Acta2 (Actin, aortic smooth muscle), Rattus norvegicus [P62738]

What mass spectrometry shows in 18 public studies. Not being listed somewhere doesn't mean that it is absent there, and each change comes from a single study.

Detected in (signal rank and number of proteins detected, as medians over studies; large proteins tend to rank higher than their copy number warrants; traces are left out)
- periodontal ligament [rank 5 of 600 (1 study)]
- cardiomyocyte-neuron co-culture [rank 21 of 2500 (1 study)]
- biotube graft [rank 18 of 1600 (1 study)]
- submandibular gland [rank 43 of 4700 (1 study)]
- R28 cells [rank 120 of 4200 (1 study)]
- colon [rank 97 of 1800 (1 study)]
- neurointermediate lobe of pituitary [rank 240 of 7000 (1 study)]
- trigeminal ganglion [rank 270 of 4800 (1 study)]
- lateral septum [rank 290 of 3800 (1 study)]
- primitive heart tube [rank 550 of 7100 (1 study)]
- visual cortex [rank 510 of 1900 (1 study)]
- spinal cord [rank 1400 of 6700 (2 studies, 670 to 2100)]
- thymus [rank 1600 of 3800 (1 study)]
- heart primordium [rank 4400 of 7200 (1 study)]

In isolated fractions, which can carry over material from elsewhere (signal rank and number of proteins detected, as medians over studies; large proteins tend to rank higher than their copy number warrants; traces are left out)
- spermatids, manchette [rank 13 of 1700 (1 study)]
- cardiomyocytes, membranes and myofilaments [rank 19 of 1500 (1 study)]
- spleen, extracellular matrix extract [rank 32 of 480 (1 study)]

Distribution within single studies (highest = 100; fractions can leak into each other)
- testis 100, brain 42, kidney 41, liver 25

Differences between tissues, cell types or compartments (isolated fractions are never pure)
- Rattus norvegicus | brain vs liver | 1.7× higher (n=3)
- Rattus norvegicus | kidney vs liver | 1.5× higher (n=3)
- Rattus norvegicus | testis vs liver | 4× higher (n=3)